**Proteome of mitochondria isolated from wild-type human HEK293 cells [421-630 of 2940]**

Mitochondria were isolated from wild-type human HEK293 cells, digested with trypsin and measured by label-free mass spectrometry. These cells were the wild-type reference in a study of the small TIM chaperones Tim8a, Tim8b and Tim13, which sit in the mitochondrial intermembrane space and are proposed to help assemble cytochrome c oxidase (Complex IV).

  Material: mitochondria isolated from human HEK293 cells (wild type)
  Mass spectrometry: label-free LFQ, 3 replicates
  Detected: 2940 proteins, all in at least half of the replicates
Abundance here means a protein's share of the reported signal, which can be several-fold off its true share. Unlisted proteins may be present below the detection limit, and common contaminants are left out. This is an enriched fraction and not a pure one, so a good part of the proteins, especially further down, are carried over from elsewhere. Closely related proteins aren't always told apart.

421. HNRNPM, Heterogeneous nuclear ribonucleoprotein M	400 ppm, known location: nucleus and nucleolus
422. RAB11B, Ras-related protein Rab-11B	400 ppm, known location: recycling endosome membrane and cytoplasmic vesicle
423. MRPL1, Large ribosomal subunit protein uL1m	400 ppm, known location: mitochondrion
424. ABCB10, ATP-binding cassette sub-family B member 10, mitochondrial	400 ppm, known location: mitochondrion
425. FXN, Frataxin, mitochondrial	390 ppm, known location: mitochondrion and cytoplasm
426. MRPL10, Large ribosomal subunit protein uL10m	390 ppm, known location: mitochondrion
427. PUS1, Pseudouridylate synthase 1 homolog	390 ppm, known location: mitochondrion and nucleus
428. UCHL1, Ubiquitin carboxyl-terminal hydrolase isozyme L1	390 ppm, known location: cytoplasm and endoplasmic reticulum
429. MRPL3, Large ribosomal subunit protein uL3m	390 ppm, known location: mitochondrion
430. UQCC2, Ubiquinol-cytochrome c reductase complex assembly factor 2	390 ppm, known location: mitochondrion
431. HAX1, HCLS1-associated protein X-1	380 ppm, known location: mitochondrion and endoplasmic reticulum
432. HNRNPC, Heterogeneous nuclear ribonucleoproteins C1/C2	380 ppm, known location: nucleus
433. PYCR1, Pyrroline-5-carboxylate reductase 1, mitochondrial	380 ppm, known location: mitochondrion
434. COX7A2L, Cytochrome c oxidase subunit 7A2-like, mitochondrial	380 ppm, known location: mitochondrion
435. TAMM41, Phosphatidate cytidylyltransferase, mitochondrial	380 ppm, known location: mitochondrion
436. DCXR, L-xylulose reductase	380 ppm, known location: membrane
437. DARS1, Aspartate--tRNA ligase, cytoplasmic	380 ppm, known location: cytoplasm and cytosol
438. KRT8, Keratin, type II cytoskeletal 8	380 ppm, known location: cytoplasm and nucleus
439. ACSL4, Long-chain-fatty-acid--CoA ligase 4	380 ppm, known location: mitochondrion and peroxisome
440. MYL12A/MYL12B/MYL9, Myosin regulatory light chain 12A	370 ppm
441. HNRNPH1, Heterogeneous nuclear ribonucleoprotein H	370 ppm, known location: nucleus and nucleoplasm
442. RACK1, Small ribosomal subunit protein RACK1	370 ppm, known location: cell membrane and cytoplasm
443. COQ8B, Atypical kinase COQ8B, mitochondrial	370 ppm, known location: mitochondrion and cytoplasm
444. SLC35A4, SLC35A4 upstream open reading frame protein	370 ppm, known location: mitochondrion
445. AKAP1, A-kinase anchor protein 1, mitochondrial	370 ppm, known location: mitochondrion
446. MACROH2A1, Core histone macro-H2A.1	370 ppm, known location: nucleus and chromosome
447. NDUFA13, NADH dehydrogenase [ubiquinone] 1 alpha subcomplex subunit 13	370 ppm, known location: mitochondrion and nucleus
448. NDUFB7, NADH dehydrogenase [ubiquinone] 1 beta subcomplex subunit 7	370 ppm, known location: mitochondrion
449. FKBP8, Peptidyl-prolyl cis-trans isomerase FKBP8	370 ppm, known location: mitochondrion
450. ALDH9A1, 4-trimethylaminobutyraldehyde dehydrogenase	370 ppm, known location: cytoplasm and cytosol
451. CCDC51, Mitochondrial potassium channel	360 ppm, known location: mitochondrion
452. VAPA, Vesicle-associated membrane protein-associated protein A	360 ppm, known location: endoplasmic reticulum and cell membrane
453. BASP1, Brain acid soluble protein 1	360 ppm, known location: cell membrane and cell projection
454. KGD4, Alpha-ketoglutarate dehydrogenase component 4	360 ppm, known location: mitochondrion
455. RPL12, Large ribosomal subunit protein uL11	360 ppm, known location: cytoplasm
456. LDHA, L-lactate dehydrogenase A chain	360 ppm, known location: cytoplasm
457. ITGB1, Integrin beta-1	360 ppm, known location: cell membrane and cell projection
458. MRPS16, Small ribosomal subunit protein bS16m	360 ppm, known location: mitochondrion
459. APOO, MICOS complex subunit MIC26	360 ppm, known location: mitochondrion and secreted
460. RPL6, Large ribosomal subunit protein eL6	360 ppm, known location: cytoplasm and cytosol
461. YWHAZ, 14-3-3 protein zeta/delta	360 ppm, known location: cytoplasm and melanosome
462. TUBB8, Tubulin beta-8 chain	350 ppm, known location: cytoplasm and cytoskeleton
463. MRPS26, Small ribosomal subunit protein mS26	350 ppm, known location: mitochondrion
464. CCT6A, T-complex protein 1 subunit zeta	350 ppm, known location: cytoplasm
465. RPL10A, Large ribosomal subunit protein uL1	350 ppm, known location: cytoplasm
466. MRPL41, Large ribosomal subunit protein mL41	350 ppm, known location: mitochondrion
467. ABCB7, Iron-sulfur clusters transporter ABCB7, mitochondrial	350 ppm, known location: mitochondrion
468. KTN1, Kinectin	350 ppm, known location: endoplasmic reticulum
469. PPA1, Inorganic pyrophosphatase	350 ppm, known location: cytoplasm
470. FLNB, Filamin-B	350 ppm, known location: cytoplasm and cell cortex
471. CCT7, T-complex protein 1 subunit eta	350 ppm, known location: cytoplasm
472. TAGLN2, Transgelin-2	340 ppm
473. MRPS18A, Large ribosomal subunit protein mL66	340 ppm, known location: mitochondrion
474. EXD2, Exonuclease 3'-5' domain-containing protein 2	340 ppm, known location: mitochondrion and nucleus
475. HNRNPA3, Heterogeneous nuclear ribonucleoprotein A3	340 ppm, known location: nucleus
476. EIF4A1, Eukaryotic initiation factor 4A-I	340 ppm, known location: cytoplasm and perinuclear region
477. HCCS, Holocytochrome c-type synthase	340 ppm, known location: mitochondrion and membrane
478. COX15, Heme A synthase COX15	340 ppm, known location: mitochondrion
479. ACOT13, Acyl-coenzyme A thioesterase 13	340 ppm, known location: cytoplasm and cytosol
480. LAMP2, Lysosome-associated membrane glycoprotein 2	340 ppm, known location: lysosome and endosome membrane
481. CALU, Calumenin	340 ppm, known location: endoplasmic reticulum and Golgi
482. THNSL1, Threonine synthase-like 1	340 ppm
483. PGAM1, Phosphoglycerate mutase 1	340 ppm
484. ERAL1, GTPase Era, mitochondrial	330 ppm, known location: mitochondrion
485. NDUFAF1, Complex I intermediate-associated protein 30, mitochondrial	330 ppm, known location: mitochondrion
486. COQ9, Ubiquinone biosynthesis protein COQ9, mitochondrial	330 ppm, known location: mitochondrion
487. KRT18, Keratin, type I cytoskeletal 18	330 ppm, known location: nucleus and cytoplasm
488. NIPSNAP3A, Protein NipSnap homolog 3A	330 ppm, known location: cytoplasm and cytosol
489. IBA57, Iron-sulfur cluster assembly factor IBA57, mitochondrial	330 ppm, known location: mitochondrion
490. TMPO, Lamina-associated polypeptide 2, isoform alpha	330 ppm, known location: nucleus and chromosome
491. H2BC21/H2BC11/H2BC26/…, Histone H2B type 2-E	330 ppm, known location: nucleus and chromosome
492. VARS2, Valine--tRNA ligase, mitochondrial	330 ppm, known location: mitochondrion
493. VCP, Transitional endoplasmic reticulum ATPase	330 ppm, known location: cytoplasm and cytosol
494. PHGDH, D-3-phosphoglycerate dehydrogenase	330 ppm
495. FASTKD2, FAST kinase domain-containing protein 2, mitochondrial	320 ppm, known location: mitochondrion
496. TP53, Cellular tumor antigen p53	320 ppm, known location: cytoplasm and nucleus
497. RPN2, Dolichyl-diphosphooligosaccharide--protein glycosyltransferase subunit 2	320 ppm, known location: endoplasmic reticulum
498. MRPS17, Small ribosomal subunit protein uS17m	320 ppm, known location: mitochondrion
499. RAP1B/RAP1BL, Ras-related protein Rap-1b	320 ppm, known location: cell membrane and cytoplasm
500. HLA-A, HLA class I histocompatibility antigen, A alpha chain	320 ppm, known location: cell membrane and endoplasmic reticulum
501. HEXA, Beta-hexosaminidase subunit alpha	320 ppm, known location: lysosome
502. GAA, Lysosomal alpha-glucosidase	320 ppm, known location: lysosome
503. TXNDC5, Thioredoxin domain-containing protein 5	320 ppm, known location: endoplasmic reticulum
504. CORO7/PAM16, Coronin-7	320 ppm, known location: Golgi and cytoplasmic vesicle
505. RPLP2, Large ribosomal subunit protein P2	320 ppm
506. NDUFA3, NADH dehydrogenase [ubiquinone] 1 alpha subcomplex subunit 3	320 ppm, known location: mitochondrion
507. AHNAK, Neuroblast differentiation-associated protein AHNAK	310 ppm, known location: nucleus
508. SLC16A1, Monocarboxylate transporter 1	310 ppm, known location: cell membrane and basolateral cell membrane
509. MFN2, Mitofusin-2	310 ppm, known location: mitochondrion
510. KIF23, Kinesin-like protein KIF23	310 ppm, known location: nucleus and cytoplasm
511. PTGES2, Prostaglandin E synthase 2	310 ppm, known location: Golgi and cytoplasm
512. RPSA, Small ribosomal subunit protein uS2	310 ppm, known location: cell membrane and cytoplasm
513. MRPL43, Large ribosomal subunit protein mL43	310 ppm, known location: mitochondrion
514. COX7A2, Cytochrome c oxidase subunit 7A2, mitochondrial	310 ppm, known location: mitochondrion
515. SFXN3, Sideroflexin-3	310 ppm, known location: mitochondrion
516. GSTK1, Glutathione S-transferase kappa 1	310 ppm, known location: peroxisome
517. PCBP1, Poly(rC)-binding protein 1	310 ppm, known location: nucleus and cytoplasm
518. EPB41L3, Band 4.1-like protein 3	300 ppm, known location: cytoplasm and cytoskeleton
519. NFU1, NFU1 iron-sulfur cluster scaffold homolog, mitochondrial	300 ppm, known location: mitochondrion and cytoplasm
520. RPL3, Large ribosomal subunit protein uL3	300 ppm, known location: nucleus and nucleolus
521. NDUFAF7, Protein arginine methyltransferase NDUFAF7, mitochondrial	300 ppm, known location: mitochondrion
522. DDOST, Dolichyl-diphosphooligosaccharide--protein glycosyltransferase 48 kDa subunit	300 ppm, known location: endoplasmic reticulum
523. ACLY, ATP-citrate synthase	300 ppm, known location: cytoplasm and cytosol
524. MARCKS, Myristoylated alanine-rich C-kinase substrate	300 ppm, known location: cell membrane and cytoplasm
525. WARS2, Tryptophan--tRNA ligase, mitochondrial	300 ppm, known location: mitochondrion
526. RPLP0/RPLP0P6, Large ribosomal subunit protein uL10	300 ppm, known location: nucleus and cytoplasm
527. PCCA, Propionyl-CoA carboxylase alpha chain, mitochondrial	300 ppm, known location: mitochondrion
528. MRPS28, Small ribosomal subunit protein bS1m	300 ppm, known location: mitochondrion
529. FAHD2A, Oxaloacetate tautomerase FAHD2A, mitochondrial	300 ppm, known location: mitochondrion
530. PABPC1, Polyadenylate-binding protein 1	300 ppm, known location: cytoplasm and stress granule
531. NAXE, NAD(P)H-hydrate epimerase	300 ppm, known location: mitochondrion and secreted
532. BCKDK, Branched-chain alpha-ketoacid dehydrogenase kinase	290 ppm, known location: mitochondrion
533. OCIAD2, OCIA domain-containing protein 2	290 ppm, known location: endosome and mitochondrion
534. NDUFC2/NDUFC2-KCTD14, NADH dehydrogenase [ubiquinone] 1 subunit C2	290 ppm, known location: mitochondrion
535. TIMMDC1, Complex I assembly factor TIMMDC1, mitochondrial	290 ppm, known location: mitochondrion
536. AKR7A2, Aflatoxin B1 aldehyde reductase member 2	290 ppm, known location: mitochondrion and Golgi
537. COA4, Cytochrome c oxidase assembly factor 4 homolog, mitochondrial	290 ppm, known location: mitochondrion
538. XPNPEP3, Xaa-Pro aminopeptidase 3	290 ppm, known location: mitochondrion and cytoplasm
539. MRRF, Ribosome-recycling factor, mitochondrial	290 ppm, known location: mitochondrion
540. PLS3, Plastin-3	290 ppm, known location: cytoplasm
541. YBEY, Endoribonuclease YbeY	290 ppm, known location: nucleus
542. NDUFA2, NADH dehydrogenase [ubiquinone] 1 alpha subcomplex subunit 2	290 ppm, known location: mitochondrion
543. NLN, Neurolysin, mitochondrial	290 ppm, known location: mitochondrion and cytoplasm
544. MICU1, Calcium uptake protein 1, mitochondrial	290 ppm, known location: mitochondrion
545. BPHL, Serine hydrolase BPHL	280 ppm, known location: mitochondrion
546. MRPL54, Large ribosomal subunit protein mL54	280 ppm, known location: mitochondrion
547. NDUFB8, NADH dehydrogenase [ubiquinone] 1 beta subcomplex subunit 8, mitochondrial	280 ppm, known location: mitochondrion
548. RAI14, Ankycorbin	280 ppm, known location: cytoplasm and cytoskeleton
549. MCCC1, Methylcrotonoyl-CoA carboxylase subunit alpha, mitochondrial	280 ppm, known location: mitochondrion
550. NT5C3A, Cytosolic 5'-nucleotidase 3A	280 ppm, known location: cytoplasm and endoplasmic reticulum
551. MRPS24, Small ribosomal subunit protein uS3m	280 ppm, known location: mitochondrion
552. CTNNA1, Catenin alpha-1	280 ppm, known location: cytoplasm and cytoskeleton
553. EARS2, Nondiscriminating glutamyl-tRNA synthetase EARS2, mitochondrial	280 ppm, known location: mitochondrion
554. DHX9, ATP-dependent RNA helicase A	280 ppm, known location: nucleus and nucleoplasm
555. MRPL27, Large ribosomal subunit protein bL27m	280 ppm, known location: mitochondrion
556. MRPL40, Large ribosomal subunit protein mL40	280 ppm, known location: mitochondrion
557. HYOU1, Hypoxia up-regulated protein 1	280 ppm, known location: endoplasmic reticulum
558. ATP5MJ, ATP synthase F(0) complex subunit j, mitochondrial	280 ppm, known location: mitochondrion
559. GNB1, Guanine nucleotide-binding protein G(I)/G(S)/G(T) subunit beta-1	270 ppm
560. RTN4IP1, NAD(P)H oxidoreductase RTN4IP1, mitochondrial	270 ppm, known location: mitochondrion
561. SCP2, Sterol carrier protein 2	270 ppm, known location: peroxisome and cytoplasm
562. PRORP, Mitochondrial ribonuclease P catalytic subunit	270 ppm, known location: mitochondrion
563. GNB2, Guanine nucleotide-binding protein G(I)/G(S)/G(T) subunit beta-2	270 ppm, known location: cytoplasm and perinuclear region
564. ISOC2, Isochorismatase domain-containing protein 2	270 ppm, known location: cytoplasm and nucleus
565. SND1, Staphylococcal nuclease domain-containing protein 1	270 ppm, known location: cytoplasm and nucleus
566. RPL5, Large ribosomal subunit protein uL18	270 ppm, known location: cytoplasm and nucleus
567. BCS1L, Mitochondrial chaperone BCS1	270 ppm, known location: mitochondrion
568. RHOA, Transforming protein RhoA	270 ppm, known location: cell membrane and cytoplasm
569. BCKDHB, 2-oxoisovalerate dehydrogenase subunit beta, mitochondrial	270 ppm, known location: mitochondrion
570. QRSL1, Glutamyl-tRNA(Gln) amidotransferase subunit A, mitochondrial	270 ppm, known location: mitochondrion
571. TIMM23/TIMM23B, Mitochondrial import inner membrane translocase subunit Tim23	270 ppm, known location: mitochondrion
572. POLG, DNA polymerase subunit gamma-1	270 ppm, known location: mitochondrion
573. DDX17, Probable ATP-dependent RNA helicase DDX17	260 ppm, known location: nucleus and nucleolus
574. CCT4, T-complex protein 1 subunit delta	260 ppm, known location: cytoplasm and melanosome
575. RPL17, Large ribosomal subunit protein uL22	260 ppm, known location: cytoplasm
576. PA2G4, Proliferation-associated protein 2G4	260 ppm, known location: cytoplasm and nucleus
577. RPS3A, Small ribosomal subunit protein eS1	260 ppm, known location: cytoplasm and nucleus
578. GTPBP10, GTP-binding protein 10	260 ppm, known location: nucleus and nucleolus
579. DDX28, Probable ATP-dependent RNA helicase DDX28	260 ppm, known location: nucleus and mitochondrion
580. PGD, 6-phosphogluconate dehydrogenase, decarboxylating	260 ppm, known location: cytoplasm
581. RANBP2, E3 SUMO-protein ligase RanBP2	260 ppm, known location: nucleus and nuclear pore complex
582. PPP2R1A, Serine/threonine-protein phosphatase 2A 65 kDa regulatory subunit A alpha isoform	260 ppm, known location: cytoplasm and nucleus
583. MTHFD1, C-1-tetrahydrofolate synthase, cytoplasmic	260 ppm, known location: cytoplasm
584. ECSIT, Evolutionarily conserved signaling intermediate in Toll pathway, mitochondrial	260 ppm, known location: cytoplasm and nucleus
585. MRPS10, Small ribosomal subunit protein uS10m	260 ppm, known location: mitochondrion
586. NSUN2, RNA cytosine C(5)-methyltransferase NSUN2	260 ppm, known location: nucleus and nucleolus
587. GARS1, Glycine--tRNA ligase	260 ppm, known location: cytoplasm and cell projection
588. HAGH, Hydroxyacylglutathione hydrolase, mitochondrial	250 ppm, known location: mitochondrion and cytoplasm
589. NME4, Nucleoside diphosphate kinase, mitochondrial	250 ppm, known location: mitochondrion
590. PDE12, 2',5'-phosphodiesterase 12	250 ppm, known location: mitochondrion
591. MRPS12, Small ribosomal subunit protein uS12m	250 ppm, known location: mitochondrion
592. DHODH, Dihydroorotate dehydrogenase (quinone), mitochondrial	250 ppm, known location: mitochondrion
593. TLN1, Talin-1	250 ppm, known location: cell projection and ruffle membrane
594. NDUFA7, NADH dehydrogenase [ubiquinone] 1 alpha subcomplex subunit 7	250 ppm, known location: mitochondrion
595. ACSF2, Medium-chain acyl-CoA ligase ACSF2, mitochondrial	250 ppm, known location: mitochondrion
596. SYNCRIP, Heterogeneous nuclear ribonucleoprotein Q	250 ppm, known location: cytoplasm and microsome
597. SFPQ, Splicing factor, proline- and glutamine-rich	250 ppm, known location: nucleus and cytoplasm
598. RPL7A, Large ribosomal subunit protein eL8	250 ppm, known location: cytoplasm
599. VAT1, Synaptic vesicle membrane protein VAT-1 homolog	250 ppm, known location: cytoplasm and mitochondrion
600. GATC, Glutamyl-tRNA(Gln) amidotransferase subunit C, mitochondrial	250 ppm, known location: mitochondrion
601. RPL7, Large ribosomal subunit protein uL30	250 ppm, known location: cytoplasm
602. MACROD1, ADP-ribose glycohydrolase MACROD1	250 ppm, known location: nucleus
603. MCU, Calcium uniporter protein, mitochondrial	250 ppm, known location: mitochondrion
604. RAN, GTP-binding nuclear protein Ran	250 ppm, known location: nucleus and cytoplasm
605. SLC25A12, Electrogenic aspartate/glutamate antiporter SLC25A12, mitochondrial	250 ppm, known location: mitochondrion
606. PDK1, [Pyruvate dehydrogenase (acetyl-transferring)] kinase isozyme 1, mitochondrial	250 ppm, known location: mitochondrion
607. UQCC1, Ubiquinol-cytochrome c reductase complex assembly factor 1	250 ppm, known location: mitochondrion and cytoplasmic vesicle
608. MGME1, Mitochondrial genome maintenance exonuclease 1	250 ppm, known location: mitochondrion
609. NAP1L1, Nucleosome assembly protein 1-like 1	240 ppm, known location: nucleus and melanosome
610. COQ5, 2-methoxy-6-polyprenyl-1,4-benzoquinol methylase, mitochondrial	240 ppm, known location: mitochondrion
611. RACGAP1, Rac GTPase-activating protein 1	240 ppm, known location: nucleus and cytoplasm
612. PRDX2, Peroxiredoxin-2	240 ppm, known location: cytoplasm
613. MRPL14, Large ribosomal subunit protein uL14m	240 ppm, known location: mitochondrion
614. MRPL2, Large ribosomal subunit protein uL2m	240 ppm, known location: mitochondrion
615. MRPL42, Large ribosomal subunit protein mL42	240 ppm, known location: mitochondrion
616. TRIAP1, TP53-regulated inhibitor of apoptosis 1	240 ppm, known location: mitochondrion
617. NDUFA12, NADH dehydrogenase [ubiquinone] 1 alpha subcomplex subunit 12	240 ppm, known location: mitochondrion
618. CMC1, COX assembly mitochondrial protein homolog	240 ppm, known location: mitochondrion
619. PPOX, Protoporphyrinogen oxidase	240 ppm, known location: mitochondrion
620. ATAD3B, ATPase family AAA domain-containing protein 3B	230 ppm, known location: mitochondrion
621. FDX1, Adrenodoxin, mitochondrial	230 ppm, known location: mitochondrion
622. TOP2A, DNA topoisomerase 2-alpha	230 ppm, known location: cytoplasm and nucleus
623. PCCB, Propionyl-CoA carboxylase beta chain, mitochondrial	230 ppm, known location: mitochondrion
624. MAN2B1, Lysosomal alpha-mannosidase	230 ppm, known location: lysosome
625. UBA1, Ubiquitin-like modifier-activating enzyme 1	230 ppm, known location: cytoplasm and mitochondrion
626. RAB5C, Ras-related protein Rab-5C	230 ppm, known location: cell membrane and early endosome membrane
627. MICOS13, MICOS complex subunit MIC13	230 ppm, known location: mitochondrion
628. RANBP1, Ran-specific GTPase-activating protein	230 ppm
629. MSN, Moesin	230 ppm, known location: cell membrane and cytoplasm
630. GOLGA3, Golgin subfamily A member 3	230 ppm, known location: cytoplasm and Golgi